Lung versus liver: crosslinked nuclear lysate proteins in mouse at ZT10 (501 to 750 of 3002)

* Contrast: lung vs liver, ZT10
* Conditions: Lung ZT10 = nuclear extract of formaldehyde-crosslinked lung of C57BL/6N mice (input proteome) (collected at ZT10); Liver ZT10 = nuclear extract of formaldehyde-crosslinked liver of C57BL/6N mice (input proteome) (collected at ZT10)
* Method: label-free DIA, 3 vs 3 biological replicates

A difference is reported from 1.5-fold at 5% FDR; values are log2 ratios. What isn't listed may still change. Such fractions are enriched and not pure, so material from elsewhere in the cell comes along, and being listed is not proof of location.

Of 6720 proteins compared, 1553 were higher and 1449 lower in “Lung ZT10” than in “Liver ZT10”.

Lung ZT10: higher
gene_name,accession,name,log2_ratio,q
Col1a1,P11087,Collagen alpha-1(I) chain,+3.8,0.007
Tagln2,Q9WVA4,Transgelin-2,+3.8,0.0007
Pard6b,Q9JK83,Partitioning defective 6 homolog beta,+3.8,0.0002
Cyp4b1,Q64462,Cytochrome P450 4B1,+3.8,0.004
Mmrn2,A6H6E2,Multimerin-2,+3.8,0.0005
Adgrf5,G5E8Q8,Adhesion G protein-coupled receptor F5,+3.8,0.001
Elane,Q3UP87,Neutrophil elastase,+3.8,0.0004
Itgb4,A2A863,Integrin beta-4,+3.8,0.0004
Nes,Q6P5H2,Nestin,+3.8,0.001
Specc1,Q5SXY1,Cytospin-B,+3.7,0.0008
Serpinb9,O08797,Leukocyte elastase inhibitor,+3.7,0.0001
Prelp,Q9JK53,Prolargin,+3.7,0.001
Des,P31001,Desmin,+3.7,0.0008
Endod1,Q8C522,Endonuclease domain-containing 1 protein,+3.7,0.002
Tubb4a,Q9D6F9,Tubulin beta-4A chain,+3.7,0.0002
Ptgfrn,Q9WV91,Prostaglandin F2 receptor negative regulator,+3.7,0.0003
Bin2,D3Z6Q9,Bridging integrator 2,+3.7,0.001
App,P12023,Amyloid-beta precursor protein,+3.7,0.003
Adamtsl4,Q80T21,ADAMTS-like protein 4,+3.7,0.002
Coro1a,O89053,Coronin-1A,+3.7,9e-05
Lyve1,Q8BHC0,Lymphatic vessel endothelial hyaluronic acid receptor 1,+3.7,0.0006
Art3,Q8R2G4,Ecto-ADP-ribosyltransferase 3,+3.7,0.002
Tpm1,P58771,Tropomyosin alpha-1 chain,+3.7,0.003
Sun1,Q9D666,SUN domain-containing protein 1,+3.7,0.001
Cd44,P15379,CD44 antigen,+3.7,0.002
Plscr3,Q9JIZ9,Phospholipid scramblase 3,+3.7,0.0009
Macroh2a2,Q8CCK0,Core histone macro-H2A.2,+3.7,0.001
Loxl1,P97873,Lysyl oxidase homolog 1,+3.7,9e-05
Hk1,P17710,Hexokinase-1,+3.7,0.0006
Itgb1,P09055,Integrin beta-1,+3.6,0.002
Emilin1,Q99K41,EMILIN-1,+3.6,0.0005
Col1a2,Q01149,Collagen alpha-2(I) chain,+3.6,0.003
Shank3,Q4ACU6,SH3 and multiple ankyrin repeat domains protein 3,+3.6,0.0003
Gng11,P61953,Guanine nucleotide-binding protein G(I)/G(S)/G(O) subunit gamma-11,+3.6,0.004
Arhgap31,A6X8Z5,Rho GTPase-activating protein 31,+3.6,0.0002
Ppp1r12b,Q8BG95,Protein phosphatase 1 regulatory subunit 12B,+3.6,0.001
Fbln1,Q08879,Fibulin-1,+3.6,0.0002
Sgcb,P82349,Beta-sarcoglycan,+3.6,0.0006
Tln1,P26039,Talin-1,+3.6,0.0001
Dynll1,P63168,"Dynein light chain 1, cytoplasmic",+3.6,0.0005
Hspb1,P14602,Heat shock protein beta-1,+3.6,0.002
F13a1,Q8BH61,Coagulation factor XIII A chain,+3.6,0.001
Arhgap27,A2AB59,Rho GTPase-activating protein 27,+3.6,0.0005
Ngp,O08692,Neutrophilic granule protein,+3.5,0.007
Tes,P47226,Testin,+3.5,9e-05
Vcl,Q64727,Vinculin,+3.5,8e-05
Serpinh1,P19324,Serpin H1,+3.5,0.0005
Fhod1,Q6P9Q4,FH1/FH2 domain-containing protein 1,+3.5,0.001
Ano6,Q6P9J9,Anoctamin-6,+3.5,0.0008
Glipr2,Q9CYL5,Golgi-associated plant pathogenesis-related protein 1,+3.5,0.002
Sod3,O09164,Extracellular superoxide dismutase [Cu-Zn],+3.5,0.005
Gnb1,P62874,Guanine nucleotide-binding protein G(I)/G(S)/G(T) subunit beta-1,+3.5,0.0005
Fyb1,O35601,FYN-binding protein 1,+3.5,0.002
Lyz1,P17897,Lysozyme C-1,+3.5,0.0003
Hspg2,Q05793,Basement membrane-specific heparan sulfate proteoglycan core protein,+3.5,0.0003
Slc25a24,Q8BMD8,Mitochondrial adenyl nucleotide antiporter SLC25A24,+3.5,0.0002
Egfl7,Q9QXT5,Epidermal growth factor-like protein 7,+3.5,0.005
Septin8,Q8CHH9,Septin-8,+3.5,8e-05
Pxdn,Q3UQ28,Peroxidasin homolog,+3.5,0.001
Rasip1,Q3U0S6,Ras-interacting protein 1,+3.5,0.0001
Gpihbp1,Q9D1N2,Glycosylphosphatidylinositol-anchored high density lipoprotein-binding protein 1,+3.5,0.0006
Nck2,O55033,Cytoplasmic protein NCK2,+3.4,0.0006

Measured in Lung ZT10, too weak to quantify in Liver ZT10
gene_name,accession,description,replicates_detected
Ndnf,Q8C119,Protein NDNF,3/3
Sh3bp4,Q921I6,SH3 domain-binding protein 4,3/3
Exoc3l4,Q6DIA2,Exocyst complex component 3-like protein 4,3/3
Sgce,O70258,Epsilon-sarcoglycan,3/3
Gas7,Q60780,Growth arrest-specific protein 7,3/3
Cd9,P40240,CD9 antigen,3/3
Art4,Q9CRA0,Ecto-ADP-ribosyltransferase 4,3/3
Selp,Q01102,P-selectin,3/3
Nox4,Q9JHI8,NADPH oxidase 4,3/3
Nexn,Q7TPW1,Nexilin,3/3
Rai1,Q61818,Retinoic acid-induced protein 1,3/3
Pdk3,Q922H2,"[Pyruvate dehydrogenase (acetyl-transferring)] kinase isozyme 3, mitochondrial",3/3
Acoxl,Q9DBS4,Acyl-coenzyme A oxidase-like protein,3/3
Cd200,O54901,OX-2 membrane glycoprotein,3/3
Frem2,Q6NVD0,FRAS1-related extracellular matrix protein 2,3/3
Sgcd,P82347,Delta-sarcoglycan,3/3
Slc14a1,Q8VHL0,Urea transporter 1,3/3
Pcolce,Q61398,Procollagen C-endopeptidase enhancer 1,3/3
Mtcl1,Q3UHU5,Microtubule cross-linking factor 1,3/3
Slc2a3,P32037,"Solute carrier family 2, facilitated glucose transporter member 3",3/3
Agpat4,Q8K4X7,1-acyl-sn-glycerol-3-phosphate acyltransferase delta,3/3
Prkch,P23298,Protein kinase C eta type,3/3
Adamtsl5,D3Z689,ADAMTS-like 5,3/3
Htra1,Q9R118,Serine protease HTRA1,3/3
Pdgfra,P26618,Platelet-derived growth factor receptor alpha,3/3
Slc6a14,Q9JMA9,Sodium- and chloride-dependent neutral and basic amino acid transporter B(0+),3/3
Jph2,Q9ET78,Junctophilin-2,3/3
Prkg1,P0C605,cGMP-dependent protein kinase 1,3/3
Ap1m2,Q9WVP1,AP-1 complex subunit mu-2,3/3
Atp11a,P98197,Phospholipid-transporting ATPase IH,3/3
Sema3c,Q62181,Semaphorin-3C,3/3
Lcn2,P11672,Neutrophil gelatinase-associated lipocalin,3/3
Adgrl3,Q80TS3,Adhesion G protein-coupled receptor L3,3/3
Gpc1,Q9QZF2,Glypican-1,3/3
Map6,Q7TSJ2,Microtubule-associated protein 6,3/3
Ccrl2,O35457,C-C chemokine receptor-like 2,3/3
Palm3,A2TJV2,Paralemmin-3,3/3
Flt1,P35969,Vascular endothelial growth factor receptor 1,3/3
Nefm,P08553,Neurofilament medium polypeptide,3/3
Rhof,Q8BYP3,Rho-related GTP-binding protein RhoF,3/3
Pkp3,Q9QY23,Plakophilin-3,3/3
Tspan14,Q8QZY6,Tetraspanin-14,3/3
Sbspon,Q3UPR9,Somatomedin-B and thrombospondin type-1 domain-containing protein,3/3
Loxl3,Q9Z175,Lysyl oxidase homolog 3,3/3
Bmper,Q8CJ69,BMP-binding endothelial regulator protein,3/3
Itpkb,B2RXC2,Kinase,3/3
Mlf1,Q9QWV4,Myeloid leukemia factor 1,3/3
Btk,P35991,Tyrosine-protein kinase BTK,3/3
Angpt2,O35608,Angiopoietin-2,3/3
Plekha1,Q8BUL6,Pleckstrin homology domain-containing family A member 1,3/3
Plau,P06869,Urokinase-type plasminogen activator,3/3
Antxr2,Q6DFX2,Anthrax toxin receptor 2,3/3
Papln,Q9EPX2,Papilin,3/3
Rhbdf1,Q6PIX5,Inactive rhomboid protein 1,3/3
Rftn2,Q8CHX7,Raftlin-2,3/3
Ptpn13,Q64512,Tyrosine-protein phosphatase non-receptor type 13,3/3
Ednrb,P48302,Endothelin receptor type B,3/3
Map4k4,P97820,Mitogen-activated protein kinase kinase kinase kinase 4,3/3
Ptprb,B2RU80,Receptor-type tyrosine-protein phosphatase beta,3/3
Cd177,Q8R2S8,CD177 antigen,3/3
Rapgef3,Q8VCC8,Rap guanine nucleotide exchange factor 3,3/3
Gp6,P0C191,Platelet glycoprotein VI,3/3
Ano1,Q8BHY3,Anoctamin-1,3/3

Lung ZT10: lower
symbol,accession,protein_name,log2_ratio,q
Gne,Q91WG8,Bifunctional UDP-N-acetylglucosamine 2-epimerase/N-acetylmannosamine kinase,-3.8,0.006
Pc,Q05920,"Pyruvate carboxylase, mitochondrial",-3.8,0.0005
Scp2,P32020,Sterol carrier protein 2,-3.8,0.0003
Fmo3,P97501,Flavin-containing monooxygenase 3,-3.8,0.01
Mgst1,Q91VS7,Microsomal glutathione S-transferase 1,-3.8,0.001
Bckdha,P50136,"2-oxoisovalerate dehydrogenase subunit alpha, mitochondrial",-3.7,0.0001
Trps1,Q925H1,Zinc finger transcription factor Trps1,-3.7,0.0001
Cpt2,P52825,"Carnitine O-palmitoyltransferase 2, mitochondrial",-3.7,0.0003
Fads2,Q9Z0R9,Acyl-CoA 6-desaturase,-3.7,0.005
Gpd1,P13707,"Glycerol-3-phosphate dehydrogenase [NAD(+)], cytoplasmic",-3.7,8e-05
Pctp,P53808,Phosphatidylcholine transfer protein,-3.7,9e-05
Amdhd1,Q9DBA8,Probable imidazolonepropionase,-3.7,0.004
Mettl26,Q9DCS2,Methyltransferase-like 26,-3.7,8e-05
Akr7a2,Q8CG76,Aflatoxin B1 aldehyde reductase member 2,-3.7,0.0002
Qdpr,Q8BVI4,Dihydropteridine reductase,-3.7,0.0001
Lap3,Q9CPY7,Cytosol aminopeptidase,-3.7,0.0001
Acss3,Q14DH7,"Acyl-CoA synthetase short-chain family member 3, mitochondrial",-3.7,0.002
Ak2,Q9WTP6,"Adenylate kinase 2, mitochondrial",-3.7,0.0002
Galt,Q03249,Galactose-1-phosphate uridylyltransferase,-3.7,0.0001
Tmtc1,Q3UV71,Protein O-mannosyl-transferase TMTC1,-3.7,0.01
Acsl1,P41216,Long-chain-fatty-acid--CoA ligase 1,-3.7,0.02
Cyp51a1,Q8K0C4,Lanosterol 14-alpha demethylase,-3.6,0.02
Adhfe1,Q8R0N6,"Hydroxyacid-oxoacid transhydrogenase, mitochondrial",-3.6,0.0002
Acads,Q07417,"Short-chain specific acyl-CoA dehydrogenase, mitochondrial",-3.6,0.0004
Slc25a22,Q9D6M3,Mitochondrial glutamate carrier 1,-3.6,0.009
Sqle,P52019,Squalene monooxygenase,-3.6,0.02
Q5EBG8,Q5EBG8,Uncharacterized protein C1orf50 homolog,-3.6,0.002
Glud1,P26443,"Glutamate dehydrogenase 1, mitochondrial",-3.6,0.0001
Slc25a13,Q9QXX4,"Electrogenic aspartate/glutamate antiporter SLC25A13, mitochondrial",-3.5,0.01
Sec24a,Q3U2P1,Protein transport protein Sec24A,-3.5,0.0008
Nudt19,P11930,Acyl-coenzyme A diphosphatase NUDT19,-3.5,0.0004
Acp5,Q05117,Tartrate-resistant acid phosphatase type 5,-3.5,0.0008
Coasy,Q9DBL7,Bifunctional coenzyme A synthase,-3.5,0.0006
Phkg2,Q9DB30,"Phosphorylase b kinase gamma catalytic chain, liver/testis isoform",-3.5,0.001
Gstt3,Q99L20,Glutathione S-transferase theta-3,-3.5,0.0001
Slc38a4,Q8R1S9,Sodium-coupled neutral amino acid transporter 4,-3.5,0.005
Pmvk,Q9D1G2,Phosphomevalonate kinase,-3.5,0.0002
Aldh5a1,Q8BWF0,"Succinate-semialdehyde dehydrogenase, mitochondrial",-3.5,0.0002
Stard5,Q9EPQ7,StAR-related lipid transfer protein 5,-3.5,0.002
Clmn,Q8C5W0,Calmin,-3.5,0.0001
Msrb1,Q9JLC3,Methionine-R-sulfoxide reductase B1,-3.5,0.002
Aldh6a1,Q9EQ20,"Methylmalonate-semialdehyde/malonate-semialdehyde dehydrogenase [acylating], mitochondrial",-3.4,8e-05
Nadk2,Q8C5H8,"NAD kinase 2, mitochondrial",-3.4,0.0002
Iigp1,Q9QZ85,Interferon-inducible GTPase 1,-3.4,0.002
Mtarc2,Q922Q1,Mitochondrial amidoxime reducing component 2,-3.4,0.005
Amacr,O09174,Alpha-methylacyl-CoA racemase,-3.4,0.004
Sult5a1,Q91X36,Sulfotransferase,-3.4,0.0005
Suclg2,Q9Z2I8,"Succinate--CoA ligase [GDP-forming] subunit beta, mitochondrial",-3.4,0.0001
Entpd5,Q9WUZ9,Ectonucleoside triphosphate diphosphohydrolase 5,-3.4,0.0005
Phyhd1,Q9DB26,Phytanoyl-CoA dioxygenase domain-containing protein 1,-3.4,0.0004
Echdc1,Q9D9V3,Ethylmalonyl-CoA decarboxylase,-3.4,0.002
Dhfr,P00375,Dihydrofolate reductase,-3.4,0.001
4931406C07Rik,A0A1L1SSF8,"Isoform of Q91V76, RIKEN cDNA 4931406C07 gene",-3.3,0.0003
Acsf2,Q8VCW8,"Medium-chain acyl-CoA ligase ACSF2, mitochondrial",-3.3,0.0008
Pdia5,Q921X9,Protein disulfide-isomerase A5,-3.3,0.0001
Dhcr24,Q8VCH6,Delta(24)-sterol reductase,-3.3,0.03
Pex1,Q5BL07,Peroxisomal ATPase PEX1,-3.3,0.0005
Comt,O88587,Catechol O-methyltransferase,-3.3,0.0001
Selenoo,Q9DBC0,"Protein adenylyltransferase SelO, mitochondrial",-3.3,0.0001
Etfdh,Q921G7,"Electron transfer flavoprotein-ubiquinone oxidoreductase, mitochondrial",-3.3,0.0004
Dhrs4,Q99LB2,Dehydrogenase/reductase SDR family member 4,-3.3,0.002
Dglucy,Q8BH86,"D-glutamate cyclase, mitochondrial",-3.3,0.0004

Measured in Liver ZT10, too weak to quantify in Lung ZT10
gene_name,protein_id,description,replicates_detected
Etnk2,A7MCT6,Ethanolamine kinase 2,3/3
Hsd3b4,Q61767,NADPH-dependent 3-keto-steroid reductase Hsd3b4,3/3
Slco1a4,Q9EP96,Solute carrier organic anion transporter family member 1A4,3/3
Clec4g,Q8BNX1,C-type lectin domain family 4 member G,3/3
Abhd3,Q91ZH7,Phospholipase ABHD3,3/3
Rwdd2b,Q99M03,RWD domain-containing protein 2B,3/3
Angptl3,Q9R182,Angiopoietin-related protein 3,3/3
Paqr9,Q6TCG2,Membrane progesterone receptor epsilon,3/3
Selenbp2,Q63836,Selenium-binding protein 2,3/3
Nudt8,Q9CR24,Mitochondrial coenzyme A diphosphatase NUDT8,3/3
Cel,Q64285,Bile salt-activated lipase,3/3
Pla2g12b,Q99P27,Group XIIB secretory phospholipase A2-like protein,3/3
Tstd3,Q9D0B5,Thiosulfate sulfurtransferase/rhodanese-like domain-containing protein 3,3/3
Pex16,Q91XC9,Peroxisomal membrane protein PEX16,3/3
Tat,Q8QZR1,Tyrosine aminotransferase,3/3
Dnajc22,Q8CHS2,DnaJ homolog subfamily C member 22,3/3
Cyp3a41a,Q9JMA7,Cytochrome P450 3A41,3/3
Acy1,Q99JW2,Aminoacylase-1,3/3
Cpb1,B2RS76,carboxypeptidase B1 (Tissue),3/3
Ugt1a6b,K9J7B2,UDP-glucuronosyltransferase,3/3
Stab2,Q8R4U0,Stabilin-2,3/3
Gstp3,F6RWR5,Glutathione S-transferase,3/3
Iigp1c,Q3UED7,Interferon-gamma-inducible GTPase Ifgga2 protein,3/3
Fcgr2,P08101,Low affinity immunoglobulin gamma Fc region receptor II,3/3
Slco1a1,Q9QXZ6,Solute carrier organic anion transporter family member 1A1,3/3
Slc1a2,P43006,Excitatory amino acid transporter 2,3/3
Gsta5,E9Q6L7,Glutathione S-transferase,3/3
Cox19,Q8K0C8,Cytochrome c oxidase assembly protein COX19,3/3
Slc39a14,Q75N73,Metal cation symporter ZIP14,3/3
Coa3,Q9D2R6,"Cytochrome c oxidase assembly factor 3 homolog, mitochondrial",3/3
Pde3b,Q61409,"cGMP-inhibited 3',5'-cyclic phosphodiesterase 3B",3/3
Isoc2b,Q9DCC7,Isochorismatase domain-containing protein 2B,3/3
Metap1d,Q9CPW9,"Methionine aminopeptidase 1D, mitochondrial",3/3
Lipt1,Q8VCM4,"Lipoyl amidotransferase LIPT1, mitochondrial",3/3
Sfxn2,Q925N2,Sideroflexin-2,3/3
Gas2,P11862,Growth arrest-specific protein 2,3/3
Coq4,Q8BGB8,"Ubiquinone biosynthesis protein COQ4 homolog, mitochondrial",3/3
Repin1,Q5U4E2,DNA-binding protein REPIN1,3/3
Cela1,Q91X79,Chymotrypsin-like elastase family member 1,3/3
Mocs2,Q9Z223,Molybdopterin synthase catalytic subunit,3/3
Slc26a1,P58735,Sulfate anion transporter 1,3/3
Mcrip2,Q9CQB2,MAPK regulated corepressor interacting protein 2,3/3
Ttc19,Q8CC21,"Tetratricopeptide repeat protein 19, mitochondrial",3/3
Mcfd2,Q8K5B2,Multiple coagulation factor deficiency protein 2 homolog,3/3
Cideb,O70303,Lipid transferase CIDEB,3/3
Dph5,Q9CWQ0,Diphthine methyl ester synthase,3/3
Ctrl,Q9ER05,Chymopasin,3/3
Ccdc180,J3QNE4,Coiled-coil domain containing 180,3/3
Slc10a1,O08705,Hepatic sodium/bile acid cotransporter,3/3
Pnlip,Q6P8U6,Pancreatic triacylglycerol lipase,3/3
Pstk,Q8BP74,L-seryl-tRNA(Sec) kinase,3/3
Epm2a,Q9WUA5,Laforin,3/3
F9,P16294,Coagulation factor IX,3/3
Slc22a28,B2RT89,"Predicted gene, EG434674",3/3
Slc37a4,A0A1L1SUI3,"Isoform of Q9D1F9, Solute carrier family 37 (glucose-6-phosphate transporter), member 4",3/3
Pnliprp1,Q5BKQ4,Inactive pancreatic lipase-related protein 1,3/3
Pex12,Q8VC48,Peroxisome assembly protein 12,3/3
Them4,Q3UUI3,Acyl-coenzyme A thioesterase THEM4,3/3
Fam20a,Q8CID3,Pseudokinase FAM20A,3/3
Gltpd2,Q8K0R6,Glycolipid transfer protein domain-containing protein 2,3/3
Q9CYS6,Q9CYS6,Uncharacterized protein C2orf72 homolog,3/3
Idnk,Q8R0J8,Probable gluconokinase,3/3
Ddc,O88533,Aromatic-L-amino-acid decarboxylase,3/3